## Bacillus subtilis nusG – Transcription termination/antitermination protein NusG

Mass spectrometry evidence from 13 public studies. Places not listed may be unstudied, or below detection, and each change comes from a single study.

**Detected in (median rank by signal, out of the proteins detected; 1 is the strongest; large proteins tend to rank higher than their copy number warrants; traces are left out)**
- spores and germinating cells  no. 190 of 1500 (1 study)
- pellicle biofilm  no. 260 of 2500 (1 study)
- spores  no. 260 of 1500 (2 studies, 230 to 300)
- cultured cells  no. 280 of 1600 (8 studies, middle half 220 to 370)

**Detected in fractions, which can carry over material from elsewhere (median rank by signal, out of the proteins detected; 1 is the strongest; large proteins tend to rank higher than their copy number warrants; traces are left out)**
- cultured cells, cytosol  no. 280 of 1100 (1 study)

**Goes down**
- 3% ethanol (60 min) vs untreated, in Bacillus subtilis PY79 wild-type cells: 2.2x (n=3)
- 3% ethanol (60 min) vs untreated, in stressosome deletion strain, in Bacillus subtilis PY79 cells with clean deletion of rsbRA-rsbS and all other stressosome components: 2x (n=3)
- 3% ethanol (60 min) vs untreated, in rsbRA/rsbS stop-codon strain, in Bacillus subtilis PY79 cells with stop codons in rsbRA and rsbS and deletion of other stressosome components: 1.7x (n=3)
- 60 min at 54 °C vs before heat shock, wild type, in Bacillus subtilis cultures grown in LB medium at 37 °C: 2x (n=3)
- 30 min at 54 °C vs before heat shock, ymcA deletion, in Bacillus subtilis cultures grown in LB medium at 37 °C: 1.6x (n=3)
- 60 min at 54 °C vs before heat shock, ymcA deletion, in Bacillus subtilis cultures grown in LB medium at 37 °C: 1.8x (n=3)